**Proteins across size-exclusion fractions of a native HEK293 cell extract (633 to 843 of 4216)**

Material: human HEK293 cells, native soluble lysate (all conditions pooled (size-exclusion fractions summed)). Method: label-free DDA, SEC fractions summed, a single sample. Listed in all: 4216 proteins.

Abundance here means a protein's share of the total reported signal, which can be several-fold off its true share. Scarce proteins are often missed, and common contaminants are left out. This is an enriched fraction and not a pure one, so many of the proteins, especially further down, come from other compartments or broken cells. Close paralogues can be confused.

| Symbol | Accession | Name | Abundance (%) |
| --- | --- | --- | --- |
| RRBP1 | Q9P2E9 | Ribosome-binding protein 1 | 0.026 |
| UBR4 | Q5T4S7 | E3 ubiquitin-protein ligase UBR4 | 0.026 |
| DCTPP1 | Q9H773 | dCTP pyrophosphatase 1 | 0.026 |
| STT3A | P46977 | Dolichyl-diphosphooligosaccharide--protein glycosyltransferase subunit STT3A | 0.026 |
| YWHAG | P61981 | 14-3-3 protein gamma | 0.026 |
| CSNK2A1/CSNK2A3 | P68400 | Casein kinase II subunit alpha | 0.026 |
| MATR3 | P43243 | Matrin-3 | 0.026 |
| EFTUD2 | Q15029 | 116 kDa U5 small nuclear ribonucleoprotein component | 0.026 |
| PSMD6 | Q15008 | 26S proteasome non-ATPase regulatory subunit 6 | 0.026 |
| NAA15 | Q9BXJ9 | N-alpha-acetyltransferase 15, NatA auxiliary subunit | 0.026 |
| SLC3A2 | P08195 | Amino acid transporter heavy chain SLC3A2 | 0.026 |
| NANS | Q9NR45 | N-acetylneuraminate-9-phosphate synthase | 0.026 |
| HMGB3 | O15347 | High mobility group protein B3 | 0.026 |
| ILF2 | Q12905 | Interleukin enhancer-binding factor 2 | 0.026 |
| GARS1 | P41250 | Glycine--tRNA ligase | 0.026 |
| ALDH1B1 | P30837 | Aldehyde dehydrogenase X, mitochondrial | 0.025 |
| H2AC14/H2AC12/H2AJ/… | Q99878 | Histone H2A type 1-J | 0.025 |
| RPL21 | P46778 | Large ribosomal subunit protein eL21 | 0.025 |
| HADH | Q16836 | Hydroxyacyl-coenzyme A dehydrogenase, mitochondrial | 0.025 |
| VBP1 | P61758 | Prefoldin subunit 3 | 0.025 |
| BZW1 | Q7L1Q6 | eIF5-mimic protein 2 | 0.025 |
| API5 | Q9BZZ5 | Apoptosis inhibitor 5 | 0.025 |
| NDUFS3 | O75489 | NADH dehydrogenase [ubiquinone] iron-sulfur protein 3, mitochondrial | 0.025 |
| RCN1 | Q15293 | Reticulocalbin-1 | 0.025 |
| COPG1 | Q9Y678 | Coatomer subunit gamma-1 | 0.025 |
| RCN2 | Q14257 | Reticulocalbin-2 | 0.025 |
| IDH1 | O75874 | Isocitrate dehydrogenase [NADP] cytoplasmic | 0.025 |
| TYMS | P04818 | Thymidylate synthase | 0.025 |
| NSFL1C | Q9UNZ2 | NSFL1 cofactor p47 | 0.025 |
| NDUFS2 | O75306 | NADH dehydrogenase [ubiquinone] iron-sulfur protein 2, mitochondrial | 0.025 |
| CKAP5 | Q14008 | Cytoskeleton-associated protein 5 | 0.025 |
| XPO5 | Q9HAV4 | Exportin-5 | 0.024 |
| PGLS | O95336 | 6-phosphogluconolactonase | 0.024 |
| CIAPIN1 | Q6FI81 | Anamorsin | 0.024 |
| ELAC2 | Q9BQ52 | Zinc phosphodiesterase ELAC protein 2 | 0.024 |
| ACACA | Q13085 | Acetyl-CoA carboxylase 1 | 0.024 |
| PDHB | P11177 | Pyruvate dehydrogenase E1 component subunit beta, mitochondrial | 0.024 |
| TOMM70 | O94826 | Mitochondrial import receptor subunit TOM70 | 0.024 |
| MTCH2 | Q9Y6C9 | Mitochondrial carrier homolog 2 | 0.024 |
| SCAMP3 | O14828 | Secretory carrier-associated membrane protein 3 | 0.024 |
| TMX1 | Q9H3N1 | Thioredoxin-related transmembrane protein 1 | 0.024 |
| EIF5 | P55010 | Eukaryotic translation initiation factor 5 | 0.024 |
| RPL23 | P62829 | Large ribosomal subunit protein uL14 | 0.024 |
| PYCR2 | Q96C36 | Pyrroline-5-carboxylate reductase 2 | 0.024 |
| PGM3 | O95394 | Phosphoacetylglucosamine mutase | 0.024 |
| RPS28 | P62857 | Small ribosomal subunit protein eS28 | 0.024 |
| EIF4A3 | P38919 | Eukaryotic initiation factor 4A-III | 0.024 |
| PABPC4 | Q13310 | Polyadenylate-binding protein 4 | 0.024 |
| TFG | Q92734 | Protein TFG | 0.024 |
| PRDX5 | P30044 | Peroxiredoxin-5, mitochondrial | 0.024 |
| SUCLG1 | P53597 | Succinate--CoA ligase [ADP/GDP-forming] subunit alpha, mitochondrial | 0.024 |
| SUMO2 | P61956 | Small ubiquitin-related modifier 2 | 0.023 |
| DAZAP1 | Q96EP5 | DAZ-associated protein 1 | 0.023 |
| EPB41L3 | Q9Y2J2 | Band 4.1-like protein 3 | 0.023 |
| DDX17 | Q92841 | Probable ATP-dependent RNA helicase DDX17 | 0.023 |
| AP3B1 | O00203 | AP-3 complex subunit beta-1 | 0.023 |
| LAMP1 | P11279 | Lysosome-associated membrane glycoprotein 1 | 0.023 |
| MYG1 | Q9HB07 | MYG1 exonuclease | 0.023 |
| RPL36 | Q9Y3U8 | Large ribosomal subunit protein eL36 | 0.023 |
| COPS2 | P61201 | COP9 signalosome complex subunit 2 | 0.023 |
| PPP1CA | P62136 | Serine/threonine-protein phosphatase PP1-alpha catalytic subunit | 0.023 |
| ACSL3 | O95573 | Fatty acid CoA ligase Acsl3 | 0.023 |
| ATP6V1B2 | P21281 | V-type proton ATPase subunit B, brain isoform | 0.023 |
| EIF6 | P56537 | Eukaryotic translation initiation factor 6 | 0.023 |
| SORD | Q00796 | Sorbitol dehydrogenase | 0.023 |
| GNB1 | P62873 | Guanine nucleotide-binding protein G(I)/G(S)/G(T) subunit beta-1 | 0.023 |
| FARSA | Q9Y285 | Phenylalanine--tRNA ligase alpha subunit | 0.023 |
| TARDBP | Q13148 | TAR DNA-binding protein 43 | 0.023 |
| ASS1 | P00966 | Argininosuccinate synthase | 0.023 |
| PREP | P48147 | Prolyl endopeptidase | 0.023 |
| SYAP1 | Q96A49 | Synapse-associated protein 1 | 0.023 |
| ATP5MK | Q96IX5 | ATP synthase F(0) complex subunit k, mitochondrial | 0.023 |
| DPP3 | Q9NY33 | Dipeptidyl peptidase 3 | 0.023 |
| ATP5ME | P56385 | ATP synthase F(0) complex subunit e, mitochondrial | 0.023 |
| CTTN | Q14247 | Src substrate cortactin | 0.023 |
| RAC1 | P63000 | Ras-related C3 botulinum toxin substrate 1 | 0.023 |
| MRPS22 | P82650 | Small ribosomal subunit protein mS22 | 0.023 |
| ACTR3 | P61158 | Actin-related protein 3 | 0.023 |
| TECR | Q9NZ01 | Very-long-chain enoyl-CoA reductase | 0.023 |
| HADHB | P55084 | Trifunctional enzyme subunit beta, mitochondrial | 0.023 |
| RAB18 | Q9NP72 | Ras-related protein Rab-18 | 0.023 |
| DYNC1LI1 | Q9Y6G9 | Cytoplasmic dynein 1 light intermediate chain 1 | 0.023 |
| CHCHD3 | Q9NX63 | MICOS complex subunit MIC19 | 0.023 |
| RAB14 | P61106 | Ras-related protein Rab-14 | 0.023 |
| TSFM | P43897 | Elongation factor Ts, mitochondrial | 0.023 |
| ZMPSTE24 | O75844 | CAAX prenyl protease 1 homolog | 0.022 |
| SRP14 | P37108 | Signal recognition particle 14 kDa protein | 0.022 |
| NCAPD2 | Q15021 | Condensin complex subunit 1 | 0.022 |
| GSS | P48637 | Glutathione synthetase | 0.022 |
| FHL1 | Q13642 | Four and a half LIM domains protein 1 | 0.022 |
| DEK | P35659 | Protein DEK | 0.022 |
| RPL14 | P50914 | Large ribosomal subunit protein eL14 | 0.022 |
| CDC37 | Q16543 | Hsp90 co-chaperone Cdc37 | 0.022 |
| PEPD | P12955 | Xaa-Pro dipeptidase | 0.022 |
| DCXR | Q7Z4W1 | L-xylulose reductase | 0.022 |
| PRPSAP2 | O60256 | Phosphoribosyl pyrophosphate synthase-associated protein 2 | 0.022 |
| TOMM34 | Q15785 | Mitochondrial import receptor subunit TOM34 | 0.022 |
| SF3B3 | Q15393 | Splicing factor 3B subunit 3 | 0.022 |
| BPNT1 | O95861 | 3'(2'),5'-bisphosphate nucleotidase 1 | 0.022 |
| MPI | P34949 | Mannose-6-phosphate isomerase | 0.022 |
| AKR7A2 | O43488 | Aflatoxin B1 aldehyde reductase member 2 | 0.022 |
| BCCIP | Q9P287 | BRCA2 and CDKN1A-interacting protein | 0.022 |
| SRPRB | Q9Y5M8 | Signal recognition particle receptor subunit beta | 0.022 |
| LMNB1 | P20700 | Lamin-B1 | 0.022 |
| PSMD12 | O00232 | 26S proteasome non-ATPase regulatory subunit 12 | 0.021 |
| DNAJC8 | O75937 | DnaJ homolog subfamily C member 8 | 0.021 |
| RPS23 | P62266 | Small ribosomal subunit protein uS12 | 0.021 |
| RPS17 | P08708 | Small ribosomal subunit protein eS17 | 0.021 |
| HMGCS1 | Q01581 | Hydroxymethylglutaryl-CoA synthase, cytoplasmic | 0.021 |
| CCDC47 | Q96A33 | PAT complex subunit CCDC47 | 0.021 |
| SRP68 | Q9UHB9 | Signal recognition particle subunit SRP68 | 0.021 |
| GSPT1 | P15170 | Eukaryotic peptide chain release factor GTP-binding subunit ERF3A | 0.021 |
| FAM50A | Q14320 | Protein FAM50A | 0.021 |
| PSMB7 | Q99436 | Proteasome subunit beta type-7 | 0.021 |
| SARS1 | P49591 | Serine--tRNA ligase, cytoplasmic | 0.021 |
| HNRNPR | O43390 | Heterogeneous nuclear ribonucleoprotein R | 0.021 |
| VAPB | O95292 | Vesicle-associated membrane protein-associated protein B/C | 0.021 |
| DIABLO | Q9NR28 | Diablo IAP-binding mitochondrial protein | 0.021 |
| GLOD4 | Q9HC38 | Glyoxalase domain-containing protein 4 | 0.021 |
| USP9X | Q93008 | Ubiquitin carboxyl-terminal hydrolase 9X | 0.021 |
| UQCR10 | Q9UDW1 | Cytochrome b-c1 complex subunit 9 | 0.021 |
| UAP1 | Q16222 | UDP-N-acetylhexosamine pyrophosphorylase | 0.021 |
| MCTS1 | Q9ULC4 | Malignant T-cell-amplified sequence 1 | 0.021 |
| PPAT | Q06203 | Amidophosphoribosyltransferase | 0.021 |
| RAB1B | Q9H0U4 | Ras-related protein Rab-1B | 0.021 |
| SEPHS1 | P49903 | Selenide, water dikinase 1 | 0.021 |
| SSR1 | P43307 | Translocon-associated protein subunit alpha | 0.021 |
| EMD | P50402 | Emerin | 0.021 |
| SGTA | O43765 | Small glutamine-rich tetratricopeptide repeat-containing protein alpha | 0.021 |
| NUDT19 | A8MXV4 | Acyl-coenzyme A diphosphatase NUDT19 | 0.021 |
| RPL30 | P62888 | Large ribosomal subunit protein eL30 | 0.021 |
| UQCRB | P14927 | Cytochrome b-c1 complex subunit 7 | 0.02 |
| KIAA1614 | Q5VZ46 | Uncharacterized protein KIAA1614 | 0.02 |
| RPS15 | P62841 | Small ribosomal subunit protein uS19 | 0.02 |
| MSH2 | P43246 | DNA mismatch repair protein Msh2 | 0.02 |
| RPS5 | P46782 | Small ribosomal subunit protein uS7 | 0.02 |
| HM13 | Q8TCT9 | Signal peptide peptidase | 0.02 |
| FKBP8 | Q14318 | Peptidyl-prolyl cis-trans isomerase FKBP8 | 0.02 |
| DDX19A | Q9NUU7 | ATP-dependent RNA helicase DDX19A | 0.02 |
| DNM1L | O00429 | Dynamin-1-like protein | 0.02 |
| EIF2A | Q9BY44 | Eukaryotic translation initiation factor 2A | 0.02 |
| TMEM43 | Q9BTV4 | Transmembrane protein 43 | 0.02 |
| FABP5 | Q01469 | Fatty acid-binding protein 5 | 0.02 |
| UROD | P06132 | Uroporphyrinogen decarboxylase | 0.02 |
| PDHA1 | P08559 | Pyruvate dehydrogenase E1 component subunit alpha, somatic form, mitochondrial | 0.02 |
| RPL32 | P62910 | Large ribosomal subunit protein eL32 | 0.02 |
| DNMT1 | P26358 | DNA (cytosine-5)-methyltransferase 1 | 0.02 |
| HEXB | P07686 | Beta-hexosaminidase subunit beta | 0.02 |
| AIMP2 | Q13155 | Aminoacyl tRNA synthase complex-interacting multifunctional protein 2 | 0.02 |
| RAD50 | Q92878 | DNA repair protein RAD50 | 0.02 |
| PTPN11 | Q06124 | Tyrosine-protein phosphatase non-receptor type 11 | 0.02 |
| CYC1 | P08574 | Cytochrome c1, heme protein, mitochondrial | 0.02 |
| RPL29 | P47914 | Large ribosomal subunit protein eL29 | 0.02 |
| MIA3 | Q5JRA6 | Transport and Golgi organization protein 1 homolog | 0.02 |
| LAP3 | P28838 | Cytosol aminopeptidase | 0.02 |
| MAPK1 | P28482 | Mitogen-activated protein kinase 1 | 0.02 |
| RAB10 | P61026 | Ras-related protein Rab-10 | 0.02 |
| IPO4 | Q8TEX9 | Importin-4 | 0.02 |
| DNAJA1 | P31689 | DnaJ homolog subfamily A member 1 | 0.02 |
| TES | Q9UGI8 | Testin | 0.02 |
| NHERF1 | O14745 | Na(+)/H(+) exchange regulatory cofactor NHE-RF1 | 0.02 |
| ECPAS | Q5VYK3 | Proteasome adapter and scaffold protein ECM29 | 0.019 |
| DTYMK | P23919 | Thymidylate kinase | 0.019 |
| RPL18A | Q02543 | Large ribosomal subunit protein eL20 | 0.019 |
| PPIF | P30405 | Peptidyl-prolyl cis-trans isomerase F, mitochondrial | 0.019 |
| SEC31A | O94979 | Protein transport protein Sec31A | 0.019 |
| COX6C | P09669 | Cytochrome c oxidase subunit 6C | 0.019 |
| THOP1 | P52888 | Thimet oligopeptidase | 0.019 |
| COPS6 | Q7L5N1 | COP9 signalosome complex subunit 6 | 0.019 |
| COASY | Q13057 | Bifunctional coenzyme A synthase | 0.019 |
| RPS6KA3 | P51812 | Ribosomal protein S6 kinase alpha-3 | 0.019 |
| CPD | O75976 | Carboxypeptidase D | 0.019 |
| ANXA7 | P20073 | Annexin A7 | 0.019 |
| DNM2 | P50570 | Dynamin-2 | 0.019 |
| LUC7L2 | Q9Y383 | Putative RNA-binding protein Luc7-like 2 | 0.019 |
| CLUH | O75153 | Clustered mitochondria protein homolog | 0.019 |
| PTCD3 | Q96EY7 | Small ribosomal subunit protein mS39 | 0.019 |
| SLC12A2 | P55011 | Solute carrier family 12 member 2 | 0.019 |
| MLEC | Q14165 | Malectin | 0.019 |
| YARS2 | Q9Y2Z4 | Tyrosine--tRNA ligase, mitochondrial | 0.019 |
| PFDN6 | O15212 | Prefoldin subunit 6 | 0.018 |
| ADK | P55263 | Adenosine kinase | 0.018 |
| CAPNS1 | P04632 | Calpain small subunit 1 | 0.018 |
| CKMT1A | P12532 | Creatine kinase U-type, mitochondrial | 0.018 |
| DDAH1 | O94760 | N(G),N(G)-dimethylarginine dimethylaminohydrolase 1 | 0.018 |
| SLC16A1 | P53985 | Monocarboxylate transporter 1 | 0.018 |
| LETM1 | O95202 | Mitochondrial proton/calcium exchanger protein | 0.018 |
| TXNRD1 | Q16881 | Thioredoxin reductase 1, cytoplasmic | 0.018 |
| OGDH | Q02218 | 2-oxoglutarate dehydrogenase complex component E1 | 0.018 |
| ISOC1 | Q96CN7 | Isochorismatase domain-containing protein 1 | 0.018 |
| LRRC40 | Q9H9A6 | Leucine-rich repeat-containing protein 40 | 0.018 |
| PTK7 | Q13308 | Inactive tyrosine-protein kinase 7 | 0.018 |
| RPL22 | P35268 | Large ribosomal subunit protein eL22 | 0.018 |
| CDKN2A/CDKN2B | P42771 | Cyclin-dependent kinase inhibitor 2A | 0.018 |
| RANBP2 | P49792 | E3 SUMO-protein ligase RanBP2 | 0.018 |
| SNRPD3 | P62318 | Small nuclear ribonucleoprotein Sm D3 | 0.018 |
| ROCK2 | O75116 | Rho-associated protein kinase 2 | 0.018 |
| TPD52L2 | O43399 | Tumor protein D54 | 0.018 |
| MRI1 | Q9BV20 | Methylthioribose-1-phosphate isomerase | 0.018 |
| PUF60 | Q9UHX1 | Poly(U)-binding-splicing factor PUF60 | 0.018 |
| TP53BP1 | Q12888 | TP53-binding protein 1 | 0.018 |
| KIFBP | Q96EK5 | KIF-binding protein | 0.018 |
| LGALS3BP | Q08380 | Galectin-3-binding protein | 0.018 |
| CA2 | P00918 | Carbonic anhydrase 2 | 0.018 |
| DNAJB1 | P25685 | DnaJ homolog subfamily B member 1 | 0.018 |
| CHD4 | Q14839 | Chromodomain-helicase-DNA-binding protein 4 | 0.018 |
| HAT1 | O14929 | Histone acetyltransferase type B catalytic subunit | 0.018 |
| EEF1A2 | Q05639 | Elongation factor 1-alpha 2 | 0.018 |
| OPA1 | O60313 | Dynamin-like GTPase OPA1, mitochondrial | 0.017 |
| CRKL | P46109 | Crk-like protein | 0.017 |
| RPL34 | P49207 | Large ribosomal subunit protein eL34 | 0.017 |